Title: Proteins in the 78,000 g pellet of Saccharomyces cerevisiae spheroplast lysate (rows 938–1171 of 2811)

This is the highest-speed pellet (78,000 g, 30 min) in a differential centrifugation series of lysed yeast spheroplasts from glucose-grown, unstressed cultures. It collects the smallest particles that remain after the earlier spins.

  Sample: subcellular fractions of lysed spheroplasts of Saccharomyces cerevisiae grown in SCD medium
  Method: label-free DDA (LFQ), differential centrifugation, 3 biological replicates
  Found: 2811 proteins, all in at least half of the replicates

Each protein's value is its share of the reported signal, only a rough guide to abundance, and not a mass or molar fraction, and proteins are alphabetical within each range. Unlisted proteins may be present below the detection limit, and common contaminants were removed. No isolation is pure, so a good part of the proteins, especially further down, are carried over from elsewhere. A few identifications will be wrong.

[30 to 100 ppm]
  ABD1, mRNA cap guanine-N(7) methyltransferase	annotated in: nucleus
  ACL4, Assembly chaperone of RPL4	annotated in: cytoplasm and nucleus
  ADE13, Adenylosuccinate lyase
  AGP1, General amino acid permease AGP1	annotated in: cell membrane
  AIM14, Probable metalloreductase AIM14	annotated in: membrane
  ALA1, Alanine--tRNA ligase, mitochondrial	annotated in: cytoplasm and mitochondrion
  APD1, Actin patches distal protein 1	annotated in: cytoplasm and nucleus
  APL1, AP-2 complex subunit beta	annotated in: cell membrane and membrane
  APM1, AP-1 complex subunit mu-1-I	annotated in: cytoplasmic vesicle and clathrin-coated vesicle membrane
  APS1, AP-1 complex subunit sigma-1	annotated in: cytoplasm and nucleus
  ARC1, tRNA-aminoacylation cofactor ARC1	annotated in: cytoplasm
  ARP4, Actin-related protein 4	annotated in: nucleus
  ARP5, Actin-related protein 5	annotated in: nucleus
  ASG1, Activator of stress genes 1	annotated in: nucleus
  ASN2, Asparagine synthetase [glutamine-hydrolyzing] 2
  ATM1, Iron-sulfur clusters transporter ATM1, mitochondrial	annotated in: mitochondrion
  BIM1, Protein BIM1	annotated in: cytoplasm and cytoskeleton
  BMH2, Protein BMH2	annotated in: cytoplasm and nucleus
  BOS1, Protein transport protein BOS1	annotated in: Golgi and endoplasmic reticulum
  BUL2, Ubiquitin ligase-binding protein BUL2	annotated in: cytoplasm
  CBK1, Serine/threonine-protein kinase CBK1
  CCH1, Calcium-channel protein CCH1	annotated in: cell membrane
  CDC27, Anaphase-promoting complex subunit CDC27	annotated in: cytoplasm and nucleus
  CDC36, General negative regulator of transcription subunit 2	annotated in: cytoplasm and nucleus
  CDC60, Leucine--tRNA ligase, cytoplasmic	annotated in: cytoplasm
  CEX1, Cytoplasmic export protein 1	annotated in: cytoplasm
  CKB1, Casein kinase II subunit beta
  CLA4, Serine/threonine-protein kinase CLA4
  CPA1, Carbamoyl phosphate synthase arginine-specific small chain	annotated in: cytoplasm
  CPR3, Peptidyl-prolyl cis-trans isomerase C, mitochondrial	annotated in: mitochondrion
  CTK2, CTD kinase subunit beta	annotated in: nucleus and nucleolus
  CTK3, CTD kinase subunit gamma	annotated in: nucleus and nucleolus
  CYK3, Cytokinesis protein 3	annotated in: cytoplasm and bud neck
  DAM1, DASH complex subunit DAM1	annotated in: nucleus and cytoplasm
  DHR2, Probable ATP-dependent RNA helicase DHR2	annotated in: nucleus and nucleolus
  DIG1, Down-regulator of invasive growth 1	annotated in: nucleus
  DLD3, D-2-hydroxyglutarate--pyruvate transhydrogenase DLD3	annotated in: cytoplasm
  DPB4, DNA polymerase epsilon subunit D	annotated in: nucleus
  DPH1, 2-(3-amino-3-carboxypropyl)histidine synthase subunit 1	annotated in: cytoplasm
  DPH2, 2-(3-amino-3-carboxypropyl)histidine synthase subunit 2	annotated in: cytoplasm
  DPM1, Dolichol-phosphate mannosyltransferase	annotated in: endoplasmic reticulum
  DSF2, Protein DSF2
  DUO1, DASH complex subunit DUO1	annotated in: nucleus and cytoplasm
  EMW1, Essential for maintenance of the cell wall protein 1	annotated in: cytoplasm and nucleus
  ENT3, Epsin-3	annotated in: cytoplasm and Golgi
  ENT5, Epsin-5	annotated in: cytoplasm and endosome membrane
  ERP4, Protein ERP4	annotated in: endoplasmic reticulum
  ERV41, ER-derived vesicles protein ERV41	annotated in: endoplasmic reticulum and Golgi
  EXO84, Exocyst complex component EXO84	annotated in: cytoplasmic vesicle and secretory vesicle
  FCY2, Purine-cytosine permease FCY2	annotated in: membrane
  FHL1, Pre-rRNA-processing protein FHL1	annotated in: nucleus
  FRA1, Putative Xaa-Pro aminopeptidase FRA1	annotated in: cytoplasm
  FRS1, Phenylalanine--tRNA ligase beta subunit	annotated in: cytoplasm
  FUM1, Fumarate hydratase, mitochondrial	annotated in: mitochondrion and cytoplasm
  GAT1, Transcriptional regulatory protein GAT1	annotated in: nucleus
  GCD14, tRNA (adenine(58)-N(1))-methyltransferase catalytic subunit TRM61	annotated in: nucleus
  GCD6, Translation initiation factor eIF2B subunit epsilon	annotated in: cytoplasm and cytosol
  GCN3, Translation initiation factor eIF2B subunit alpha	annotated in: cytoplasm and cytosol
  GDE1, Glycerophosphocholine phosphodiesterase GDE1	annotated in: cytoplasm
  GEA2, ARF guanine-nucleotide exchange factor 2	annotated in: cytoplasm and cytosol
  GFD1, mRNA transport factor GFD1	annotated in: cytoplasm and nucleus
  GIN4, Serine/threonine-protein kinase GIN4	annotated in: cytoplasm and bud neck
  GUK1, Guanylate kinase
  HDA1, Histone deacetylase HDA1	annotated in: nucleus
  HEL2, E3 ubiquitin-protein ligase HEL2	annotated in: cytoplasm
  HRQ1, ATP-dependent helicase HRQ1	annotated in: nucleus
  HSL7, Protein arginine N-methyltransferase HSL7	annotated in: bud neck
  IOC2, ISWI one complex protein 2	annotated in: nucleus
  IRC21, Increased recombination centers protein 21
  ITR1, Myo-inositol transporter 1	annotated in: cell membrane
  KRE9, Cell wall synthesis protein KRE9	annotated in: secreted and cell wall
  KTR6, Mannosyltransferase KTR6	annotated in: membrane
  LGE1, Transcriptional regulatory protein LGE1	annotated in: nucleus
  LIA1, Deoxyhypusine hydroxylase	annotated in: cytoplasm and nucleus
  LSM1, LSM1-LSM7 complex subunit LSM1	annotated in: nucleus and cytoplasm
  LSM3, LSM complex subunit LSM3	annotated in: nucleus and nucleolus
  MAK10, N-alpha-acetyltransferase 35, NatC auxiliary subunit	annotated in: cytoplasm
  MNN10, Probable alpha-1,6-mannosyltransferase MNN10	annotated in: endoplasmic reticulum and Golgi
  MOB1, DBF2 kinase activator protein MOB1	annotated in: cytoplasm and nucleus
  MOT2, General negative regulator of transcription subunit 4	annotated in: cytoplasm and nucleus
  MPP6, M-phase phosphoprotein 6 homolog	annotated in: nucleus
  MRN1, RNA-binding protein MRN1	annotated in: cytoplasm
  MSH2, DNA mismatch repair protein MSH2	annotated in: nucleus
  MTR2, mRNA transport regulator MTR2	annotated in: nucleus
  MYO4, Myosin-4	annotated in: bud
  NAB2, Nuclear polyadenylated RNA-binding protein NAB2	annotated in: nucleus and cytoplasm
  NAT3, N-terminal acetyltransferase B complex catalytic subunit NAT3	annotated in: cytoplasm
  NEO1, Phospholipid-transporting ATPase NEO1	annotated in: endosome membrane and Golgi
  NSL1, Kinetochore-associated protein NSL1	annotated in: nucleus and chromosome
  NST1, Stress response protein NST1	annotated in: cytoplasm
  NTG1, Endonuclease III homolog 1	annotated in: nucleus and mitochondrion
  PAA1, Polyamine N-acetyltransferase 1	annotated in: cytoplasm
  PAN3, PAN2-PAN3 deadenylation complex subunit PAN3	annotated in: cytoplasm
  PAP2, Poly(A) RNA polymerase protein 2	annotated in: nucleus
  PAR32, Protein PAR32	annotated in: cytoplasm
  PBS2, MAP kinase kinase PBS2	annotated in: cytoplasm
  PEP3, Vacuolar membrane protein PEP3	annotated in: vacuole
  PEP8, Carboxypeptidase Y-deficient protein 8
  PEX25, Peroxisomal membrane protein PEX25	annotated in: peroxisome
  PHO90, Low-affinity phosphate transporter PHO90	annotated in: membrane
  PIR1, Cell wall mannoprotein PIR1	annotated in: secreted and cell wall
  PKH2, Serine/threonine-protein kinase PKH2	annotated in: nucleus and cytoplasm
  POL12, DNA polymerase alpha subunit B	annotated in: nucleus
  POP2, Poly(A) ribonuclease POP2	annotated in: cytoplasm and nucleus
  POP6, Ribonucleases P/MRP protein subunit POP6	annotated in: nucleus
  POR2, Non-selective voltage-gated ion channel 2	annotated in: mitochondrion
  PPZ1, Serine/threonine-protein phosphatase PP-Z1
  PRE9, Proteasome subunit alpha type-3	annotated in: cytoplasm and nucleus
  PRI2, DNA primase large subunit
  PRK1, Actin-regulating kinase PRK1	annotated in: cytoplasm and cytoskeleton
  PRR1, Serine/threonine-protein kinase PRR1	annotated in: cytoplasm
  PTK2, Serine/threonine-protein kinase PTK2/STK2	annotated in: nucleus and cytoplasm
  RAD52, DNA repair and recombination protein RAD52	annotated in: nucleus
  RAP1, DNA-binding protein RAP1	annotated in: nucleus and chromosome
  RCM1, 25S rRNA (cytosine(2278)-C(5))-methyltransferase	annotated in: nucleus and nucleolus
  RFA1, Replication factor A protein 1	annotated in: nucleus
  RFA2, Replication factor A protein 2	annotated in: nucleus
  RFA3, Replication factor A protein 3	annotated in: nucleus
  RFT1, Man(5)GlcNAc(2)-PP-dolichol translocation protein RFT1	annotated in: endoplasmic reticulum
  RFU1, Regulator of free ubiquitin chains 1	annotated in: endosome
  RGD1, RHO GTPase-activating protein RGD1	annotated in: cytoplasm
  RHO1, GTP-binding protein RHO1	annotated in: cell membrane and endosome membrane
  RNA1, Ran GTPase-activating protein 1	annotated in: cytoplasm
  RNA14, mRNA 3'-end-processing protein RNA14	annotated in: nucleus and cytoplasm
  RNH70, RNA exonuclease 1	annotated in: nucleus
  RNT1, Ribonuclease 3
  RPA14, DNA-directed RNA polymerase I subunit RPA14	annotated in: nucleus and nucleolus
  RPB11, DNA-directed RNA polymerase II subunit RPB11	annotated in: nucleus
  RPB4, DNA-directed RNA polymerase II subunit RPB4	annotated in: nucleus and cytoplasm
  RPC11, DNA-directed RNA polymerase III subunit RPC10	annotated in: nucleus and nucleolus
  RPC17, DNA-directed RNA polymerase III subunit RPC9	annotated in: nucleus
  RPN7, 26S proteasome regulatory subunit RPN7	annotated in: nucleus
  RPN9, 26S proteasome regulatory subunit RPN9
  RPO21, DNA-directed RNA polymerase II subunit RPB1	annotated in: nucleus
  RPP1, Ribonuclease P/MRP protein subunit RPP1	annotated in: nucleus
  RPT1, 26S proteasome regulatory subunit 7 homolog	annotated in: cytoplasm and nucleus
  RPT5, 26S proteasome regulatory subunit 6A	annotated in: cytoplasm and nucleus
  RPT6, 26S proteasome regulatory subunit 8 homolog	annotated in: cytoplasm and nucleus
  RQC1, Ribosome quality control complex subunit 1	annotated in: cytoplasm
  RQT4, RQC trigger complex subunit RQT4	annotated in: cytoplasm and cytosol
  RSC2, Chromatin structure-remodeling complex subunit RSC2	annotated in: nucleus
  RTF1, RNA polymerase-associated protein RTF1	annotated in: nucleus and nucleoplasm
  RUD3, GRIP domain-containing protein RUD3	annotated in: Golgi
  SAC1, Phosphatidylinositol-3-phosphatase SAC1	annotated in: endoplasmic reticulum and Golgi
  SAS3, Histone acetyltransferase SAS3	annotated in: nucleus
  SCH9, Serine/threonine-protein kinase SCH9
  SCL1, Proteasome subunit alpha type-1	annotated in: cytoplasm and nucleus
  SCS2, Vesicle-associated membrane protein-associated protein SCS2	annotated in: endoplasmic reticulum and nucleus
  SDS3, Transcriptional regulatory protein SDS3	annotated in: nucleus
  SEC1, Protein transport protein SEC1
  SEC16, COPII coat assembly protein SEC16	annotated in: endoplasmic reticulum
  SEH1, Nucleoporin SEH1	annotated in: nucleus and nuclear pore complex
  SEN1, Helicase SEN1	annotated in: nucleus
  SET5, Histone-lysine N-methyltransferase SET5	annotated in: nucleus and chromosome
  SFH1, Chromatin structure-remodeling complex subunit SFH1	annotated in: nucleus
  SFH5, Phosphatidylinositol transfer protein SFH5	annotated in: cytoplasm and endoplasmic reticulum
  SGD1, Suppressor of glycerol defect protein 1	annotated in: nucleus and nucleolus
  SGT2, Small glutamine-rich tetratricopeptide repeat-containing protein 2	annotated in: cytoplasm
  SHE2, SWI5-dependent HO expression protein 2	annotated in: cytoplasm and nucleus
  SHE3, SWI5-dependent HO expression protein 3	annotated in: endoplasmic reticulum
  SKI6, Exosome complex component SKI6	annotated in: cytoplasm and nucleus
  SKN7, Transcription factor SKN7	annotated in: nucleus
  SLH1, RQC trigger complex helicase SLH1	annotated in: cytoplasm and cytosol
  SLX9, Ribosome biogenesis protein SLX9	annotated in: nucleus and nucleolus
  SMC1, Structural maintenance of chromosomes protein 1	annotated in: nucleus and chromosome
  SMD3, Small nuclear ribonucleoprotein Sm D3	annotated in: cytoplasm and cytosol
  SMT3, Ubiquitin-like protein SMT3
  SNC1, Synaptobrevin homolog 1	annotated in: endomembrane system
  SNF4, 5'-AMP-activated protein kinase subunit gamma	annotated in: nucleus and cytoplasm
  SNX3, Sorting nexin-3	annotated in: cytoplasm and Golgi
  SPT10, Protein SPT10
  SQT1, Ribosome assembly protein SQT1
  SRP1, Importin subunit alpha	annotated in: cytoplasm and perinuclear region
  SRV2, Adenylyl cyclase-associated protein	annotated in: cytoplasm and cytoskeleton
  SSA4, Heat shock protein SSA4	annotated in: cytoplasm
  SSL1, General transcription and DNA repair factor IIH subunit SSL1	annotated in: nucleus
  SSO1, Protein SSO1	annotated in: membrane
  SSS1, Protein transport protein SSS1	annotated in: endoplasmic reticulum
  STH1, Nuclear protein STH1/NPS1	annotated in: nucleus
  STO1, Nuclear cap-binding protein complex subunit 1	annotated in: nucleus and cytoplasm
  SWI3, SWI/SNF complex subunit SWI3	annotated in: nucleus
  SWI4, Regulatory protein SWI4
  TAF14, Transcription initiation factor TFIID subunit 14	annotated in: nucleus
  TAH11, Cell division cycle protein CDT1	annotated in: cytoplasm and nucleus
  TEC1, Ty transcription activator TEC1	annotated in: nucleus
  TFB1, General transcription and DNA repair factor IIH subunit TFB1	annotated in: nucleus
  THO2, THO complex subunit 2	annotated in: nucleus
  THR4, Threonine synthase
  TMA23, Protein TMA23	annotated in: nucleus and nucleolus
  TOD6, Transcriptional regulatory protein TOD6	annotated in: cytoplasm and nucleus
  TOM1, E3 ubiquitin-protein ligase TOM1	annotated in: nucleus and nucleolus
  TOP1, DNA topoisomerase 1	annotated in: nucleus and nucleolus
  TOP2, DNA topoisomerase 2	annotated in: nucleus
  TPS2, Trehalose-phosphatase	annotated in: cytoplasm
  TRP5, Tryptophan synthase
  TRS120, Trafficking protein particle complex II-specific subunit 120	annotated in: Golgi
  TRS20, Trafficking protein particle complex subunit 20	annotated in: Golgi and endoplasmic reticulum
  TRS31, Trafficking protein particle complex subunit 31	annotated in: Golgi and endoplasmic reticulum
  TRS33, Trafficking protein particle complex subunit 33	annotated in: Golgi and endoplasmic reticulum
  TRX2, Thioredoxin-2	annotated in: cytoplasm and Golgi
  TUB3, Tubulin alpha-3 chain	annotated in: cytoplasm and cytoskeleton
  TY1B-LR3, Transposon Ty1-LR3 Gag-Pol polyprotein	annotated in: cytoplasm and nucleus
  UBC4, Ubiquitin-conjugating enzyme E2 4
  UBC9, SUMO-conjugating enzyme UBC9	annotated in: nucleus
  UBP1, Ubiquitin carboxyl-terminal hydrolase 1
  UBP15, Ubiquitin carboxyl-terminal hydrolase 15	annotated in: cytoplasm and cytosol
  UBX4, UBX domain-containing protein 4	annotated in: nucleus and cytoplasm
  VMA13, V-type proton ATPase subunit H	annotated in: vacuole
  VMS1, tRNA endonuclease VMS1	annotated in: cytoplasm and mitochondrion
  VOA1, V0 assembly protein 1	annotated in: vacuole and endoplasmic reticulum
  VPH1, V-type proton ATPase subunit a, vacuolar isoform	annotated in: vacuole
  VPS13, Intermembrane lipid transfer protein VPS13	annotated in: endosome membrane and mitochondrion
  VPS16, Vacuolar protein sorting-associated protein 16	annotated in: cytoplasm and vacuole
  VPS5, Vacuolar protein sorting-associated protein 5	annotated in: cytoplasm and Golgi
  VPS54, Vacuolar protein sorting-associated protein 54	annotated in: Golgi and endosome membrane
  VPS60, Vacuolar protein-sorting-associated protein 60	annotated in: endosome membrane and vacuole
  VRP1, Verprolin	annotated in: cytoplasm and cytoskeleton
  VTI1, t-SNARE VTI1	annotated in: prevacuolar compartment membrane and Golgi
  WRS1, Tryptophan--tRNA ligase, cytoplasmic	annotated in: cytoplasm
  YAP1802, Clathrin coat assembly protein AP180B	annotated in: bud and bud neck
  YCK2, Casein kinase I homolog 2	annotated in: cell membrane
  YCL012C, UPF0357 protein YCL012C
  YDR341C, Arginine--tRNA ligase, cytoplasmic	annotated in: cytoplasm and cytosol
  YLR225C, Uncharacterized SVF1-like protein YLR225C	annotated in: cytoplasm
  YLR257W, Uncharacterized protein YLR257W	annotated in: cytoplasm
  YMR226C, NADP-dependent 3-hydroxy acid dehydrogenase	annotated in: cytoplasm and nucleus
  YPT31, GTP-binding protein YPT31/YPT8	annotated in: Golgi
  YPT52, GTP-binding protein YPT52	annotated in: cell membrane and endoplasmic reticulum
  YTA7, ATPase histone chaperone YTA7	annotated in: chromosome and centromere

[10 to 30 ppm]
  CIS3, Cell wall mannoprotein CIS3	annotated in: secreted and cell wall
  GRC3, Polynucleotide 5'-hydroxyl-kinase GRC3	annotated in: nucleus and nucleolus
  GTS1, Protein GTS1	annotated in: nucleus
  MVP1, Sorting nexin MVP1	annotated in: cytoplasm and endosome membrane
  YIP5, Protein YIP5	annotated in: membrane